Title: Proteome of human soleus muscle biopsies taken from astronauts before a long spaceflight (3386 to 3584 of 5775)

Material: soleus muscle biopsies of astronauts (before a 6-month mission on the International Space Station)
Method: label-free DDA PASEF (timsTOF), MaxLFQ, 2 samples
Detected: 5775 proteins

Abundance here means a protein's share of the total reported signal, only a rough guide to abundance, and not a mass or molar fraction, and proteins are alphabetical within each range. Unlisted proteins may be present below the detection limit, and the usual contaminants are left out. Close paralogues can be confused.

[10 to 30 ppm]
{"gene": "ACOX3", "accession": "O15254"}
{"gene": "ACTL6A", "accession": "O96019"}
{"gene": "ACTR1B", "accession": "P42025"}
{"gene": "ADCY9", "accession": "O60503"}
{"gene": "ALPL", "accession": "P05186"}
{"gene": "APPL1", "accession": "Q9UKG1"}
{"gene": "ARAP1", "accession": "Q96P48"}
{"gene": "ARF6", "accession": "P62330"}
{"gene": "ARFGEF2", "accession": "Q9Y6D5"}
{"gene": "ATPAF2", "accession": "Q8N5M1"}
{"gene": "AXIN1", "accession": "O15169"}
{"gene": "BCS1L", "accession": "Q9Y276"}
{"gene": "C1GALT1C1", "accession": "Q96EU7"}
{"gene": "CCDC25", "accession": "Q86WR0"}
{"gene": "CCDC51", "accession": "Q96ER9"}
{"gene": "CCNDBP1", "accession": "O95273"}
{"gene": "CCNY", "accession": "Q8ND76"}
{"gene": "CDC42BPA", "accession": "Q5VT25"}
{"gene": "CDK5RAP2", "accession": "Q96SN8"}
{"gene": "CEBPZ", "accession": "Q03701"}
{"gene": "CHORDC1", "accession": "Q9UHD1"}
{"gene": "CIZ1", "accession": "Q9ULV3"}
{"gene": "CNPY2", "accession": "Q9Y2B0"}
{"gene": "CNTLN", "accession": "Q9NXG0"}
{"gene": "COG4", "accession": "Q9H9E3"}
{"gene": "CPTP", "accession": "Q5TA50"}
{"gene": "CSRP2", "accession": "Q16527"}
{"gene": "CSTF1", "accession": "Q05048"}
{"gene": "CTF1", "accession": "Q16619"}
{"gene": "DAPK3", "accession": "O43293"}
{"gene": "DBR1", "accession": "Q9UK59"}
{"gene": "DCK", "accession": "P27707"}
{"gene": "DCLK1", "accession": "O15075"}
{"gene": "DDX23", "accession": "Q9BUQ8"}
{"gene": "DDX50", "accession": "Q9BQ39"}
{"gene": "DHX29", "accession": "Q7Z478"}
{"gene": "DLG5", "accession": "Q8TDM6"}
{"gene": "DNAJC1", "accession": "Q96KC8"}
{"gene": "DOK1", "accession": "Q99704"}
{"gene": "DPM1", "accession": "O60762"}
{"gene": "EAF1", "accession": "Q96JC9"}
{"gene": "EIF2B5", "accession": "Q13144"}
{"gene": "ELP2", "accession": "Q6IA86"}
{"gene": "EXOSC4", "accession": "Q9NPD3"}
{"gene": "FABP1", "accession": "P07148"}
{"gene": "FDX2", "accession": "Q6P4F2"}
{"gene": "FKBP15", "accession": "Q5T1M5"}
{"gene": "FRMD6", "accession": "Q96NE9"}
{"gene": "GET3", "accession": "O43681"}
{"gene": "GNB4", "accession": "Q9HAV0"}
{"gene": "GRPEL1", "accession": "Q9HAV7"}
{"gene": "GRWD1", "accession": "Q9BQ67"}
{"gene": "GSK3B", "accession": "P49841"}
{"gene": "GSTM1", "accession": "P09488"}
{"gene": "H7C417", "accession": "H7C417"}
{"gene": "HAX1", "accession": "O00165"}
{"gene": "HMGN5", "accession": "P82970"}
{"gene": "HNRNPR", "accession": "O43390"}
{"gene": "HNRNPU", "accession": "Q00839"}
{"gene": "HYCC1", "accession": "Q9BYI3"}
{"gene": "IFT172", "accession": "Q9UG01"}
{"gene": "IGKV3-15/IGKV3D-15/IGKV3-7/…", "accession": "P01624"}
{"gene": "IKBIP", "accession": "Q70UQ0"}
{"gene": "INF2", "accession": "Q27J81"}
{"gene": "IQGAP1", "accession": "P46940"}
{"gene": "IST1", "accession": "P53990"}
{"gene": "ITGB1BP2", "accession": "Q9UKP3"}
{"gene": "ITPRIP", "accession": "Q8IWB1"}
{"gene": "KCTD3", "accession": "Q9Y597"}
{"gene": "KIN", "accession": "O60870"}
{"gene": "KRT19", "accession": "P08727"}
{"gene": "LARP7", "accession": "Q4G0J3"}
{"gene": "LETMD1", "accession": "Q6P1Q0"}
{"gene": "LIG4", "accession": "P49917"}
{"gene": "LIPE", "accession": "Q05469"}
{"gene": "LLGL1", "accession": "Q15334"}
{"gene": "LRCH4", "accession": "O75427"}
{"gene": "LRRC39", "accession": "Q96DD0"}
{"gene": "LRWD1", "accession": "Q9UFC0"}
{"gene": "LZTFL1", "accession": "Q9NQ48"}
{"gene": "MAIP1", "accession": "Q8WWC4"}
{"gene": "MAN2A1", "accession": "Q16706"}
{"gene": "MAP1A", "accession": "P78559"}
{"gene": "MAP2K1", "accession": "Q02750"}
{"gene": "MARCKS", "accession": "P29966"}
{"gene": "MARK3", "accession": "P27448"}
{"gene": "MARS1", "accession": "P56192"}
{"gene": "MCRIP2", "accession": "Q9BUT9"}
{"gene": "MED10", "accession": "Q9BTT4"}
{"gene": "METTL26", "accession": "Q96S19"}
{"gene": "MICU2", "accession": "Q8IYU8"}
{"gene": "MPG", "accession": "P29372"}
{"gene": "MRPL44", "accession": "Q9H9J2"}
{"gene": "MRPL47", "accession": "Q9HD33"}
{"gene": "MRPS31", "accession": "Q92665"}
{"gene": "MT-ND2", "accession": "P03891"}
{"gene": "MTDH", "accession": "Q86UE4"}
{"gene": "MTIF2", "accession": "P46199"}
{"gene": "MTMR2", "accession": "Q13614"}
{"gene": "MVK", "accession": "Q03426"}
{"gene": "MVP", "accession": "Q14764"}
{"gene": "NCBP3", "accession": "Q53F19"}
{"gene": "NCOA7", "accession": "Q8NI08"}
{"gene": "NDUFAF7", "accession": "Q7L592"}
{"gene": "NEDD8", "accession": "Q15843"}
{"gene": "NELFE", "accession": "P18615"}
{"gene": "NFU1", "accession": "Q9UMS0"}
{"gene": "NIPSNAP3A", "accession": "Q9UFN0"}
{"gene": "NRBF2", "accession": "Q96F24"}
{"gene": "NUP93", "accession": "Q8N1F7"}
{"gene": "OLFML3", "accession": "Q9NRN5"}
{"gene": "OTUD6B", "accession": "Q8N6M0"}
{"gene": "PAF1", "accession": "Q8N7H5"}
{"gene": "PAICS", "accession": "P22234"}
{"gene": "PAIP1", "accession": "Q9H074"}
{"gene": "PCOLCE", "accession": "Q15113"}
{"gene": "PDLIM2", "accession": "Q96JY6"}
{"gene": "PDS5A", "accession": "Q29RF7"}
{"gene": "PI16", "accession": "Q6UXB8"}
{"gene": "PITPNA", "accession": "Q00169"}
{"gene": "PMS1", "accession": "P54277"}
{"gene": "PNPT1", "accession": "Q8TCS8"}
{"gene": "POLR2A", "accession": "P24928"}
{"gene": "POLR3C", "accession": "Q9BUI4"}
{"gene": "PPIP5K2", "accession": "O43314"}
{"gene": "PPP1R1A", "accession": "Q13522"}
{"gene": "PPP1R2/PPP1R2B", "accession": "P41236"}
{"gene": "PPP3CA", "accession": "Q08209"}
{"gene": "PPP6R2", "accession": "O75170"}
{"gene": "PPP6R3", "accession": "Q5H9R7"}
{"gene": "PROS1", "accession": "P07225"}
{"gene": "PSMA4", "accession": "P25789"}
{"gene": "PSMB2", "accession": "P49721"}
{"gene": "PTPN11", "accession": "Q06124"}
{"gene": "PXN", "accession": "P49023"}
{"gene": "RAB27A", "accession": "P51159"}
{"gene": "RAB43", "accession": "Q86YS6"}
{"gene": "RAB8A", "accession": "P61006"}
{"gene": "RANBP1", "accession": "P43487"}
{"gene": "RBM17", "accession": "Q96I25"}
{"gene": "RETREG3", "accession": "Q86VR2"}
{"gene": "RHOB", "accession": "P62745"}
{"gene": "RIOK2", "accession": "Q9BVS4"}
{"gene": "RIPK2", "accession": "O43353"}
{"gene": "RO60", "accession": "P10155"}
{"gene": "RPL18A", "accession": "Q02543"}
{"gene": "RPN2", "accession": "P04844"}
{"gene": "RPS7", "accession": "P62081"}
{"gene": "SCARB2", "accession": "Q14108"}
{"gene": "SCRN3", "accession": "Q0VDG4"}
{"gene": "SDAD1", "accession": "Q9NVU7"}
{"gene": "SEC61B", "accession": "P60468"}
{"gene": "SEH1L", "accession": "Q96EE3"}
{"gene": "SERPINA4", "accession": "P29622"}
{"gene": "SESN2", "accession": "P58004"}
{"gene": "SH3BP5", "accession": "O60239"}
{"gene": "SHPK", "accession": "Q9UHJ6"}
{"gene": "SLC37A4", "accession": "O43826"}
{"gene": "SLC7A5", "accession": "Q01650"}
{"gene": "SNCG", "accession": "O76070"}
{"gene": "SNRNP70", "accession": "P08621"}
{"gene": "SNW1", "accession": "Q13573"}
{"gene": "SNX6", "accession": "Q9UNH7"}
{"gene": "SNX8", "accession": "Q9Y5X2"}
{"gene": "SPAG5", "accession": "Q96R06"}
{"gene": "SPATS2L", "accession": "Q9NUQ6"}
{"gene": "SREK1", "accession": "Q8WXA9"}
{"gene": "SRP19", "accession": "P09132"}
{"gene": "STAMBP", "accession": "O95630"}
{"gene": "STRN4", "accession": "Q9NRL3"}
{"gene": "STX12", "accession": "Q86Y82"}
{"gene": "STX5", "accession": "Q13190"}
{"gene": "STXBP1", "accession": "P61764"}
{"gene": "STXBP3", "accession": "O00186"}
{"gene": "SVEP1", "accession": "Q4LDE5"}
{"gene": "TBC1D2", "accession": "Q9BYX2"}
{"gene": "TELO2", "accession": "Q9Y4R8"}
{"gene": "THBS1", "accession": "P07996"}
{"gene": "THUMPD1", "accession": "Q9NXG2"}
{"gene": "TIMP3", "accession": "P35625"}
{"gene": "TIPRL", "accession": "O75663"}
{"gene": "TMED8", "accession": "Q6PL24"}
{"gene": "TMEM126A", "accession": "Q9H061"}
{"gene": "TMEM63B", "accession": "Q5T3F8"}
{"gene": "TNKS1BP1", "accession": "Q9C0C2"}
{"gene": "TOR3A", "accession": "Q9H497"}
{"gene": "TRAPPC3", "accession": "O43617"}
{"gene": "TRNAU1AP", "accession": "Q9NX07"}
{"gene": "UFL1", "accession": "O94874"}
{"gene": "USP8", "accession": "P40818"}
{"gene": "VAMP7", "accession": "P51809"}
{"gene": "VASP", "accession": "P50552"}
{"gene": "VMP1", "accession": "Q96GC9"}
{"gene": "VPS33A", "accession": "Q96AX1"}
{"gene": "XPNPEP3", "accession": "Q9NQH7"}
{"gene": "ZBTB11", "accession": "O95625"}
{"gene": "ZFC3H1", "accession": "O60293"}
{"gene": "ZFR", "accession": "Q96KR1"}
{"gene": "ZNF281", "accession": "Q9Y2X9"}